**Equus caballus Lysyl oxidase homolog (LOX) [A0A3Q2H482]**

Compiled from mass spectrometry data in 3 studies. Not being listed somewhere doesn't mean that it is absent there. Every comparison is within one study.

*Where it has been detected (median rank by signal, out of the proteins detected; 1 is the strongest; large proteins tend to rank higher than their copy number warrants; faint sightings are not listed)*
articular cartilage	no. 53 of 3000 (1 study)
superficial digital flexor tendon	no. 320 of 4600 (1 study)
deep digital flexor tendon	no. 320 of 3900 (1 study)
common digital extensor tendon	no. 500 of 3800 (1 study)

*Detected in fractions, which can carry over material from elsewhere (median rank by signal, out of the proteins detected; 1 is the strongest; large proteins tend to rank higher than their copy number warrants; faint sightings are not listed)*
myofibroblasts, culture medium	no. 170 of 610 (1 study)

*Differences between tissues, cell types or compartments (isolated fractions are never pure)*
Equus caballus; deep digital flexor tendon vs common digital extensor tendon: 1.7-fold higher (n=19)
Equus caballus; superficial digital flexor tendon vs common digital extensor tendon: 1.7-fold higher (n=19)